**Canis lupus NDUFS8 NADH:ubiquinone oxidoreductase core subunit S8**

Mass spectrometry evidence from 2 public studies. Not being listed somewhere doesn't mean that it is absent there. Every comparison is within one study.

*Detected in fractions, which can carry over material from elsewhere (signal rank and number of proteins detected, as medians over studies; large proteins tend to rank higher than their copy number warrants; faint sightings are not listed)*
  distal colon, mucus — #510 of 3600 (1 study)
  cecum, mucus — #460 of 2700 (1 study)
  jejunum, mucus — #790 of 3500 (1 study)
  ileum, mucus — #790 of 3100 (1 study)
  proximal colon, mucus — #900 of 3200 (1 study)

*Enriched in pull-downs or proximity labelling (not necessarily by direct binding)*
  claudin 14 pull-down vs GFP alone, in anti-GFP pull-downs from MDCK-C7 cells expressing tagged human claudins or GFP: 2× (n=4)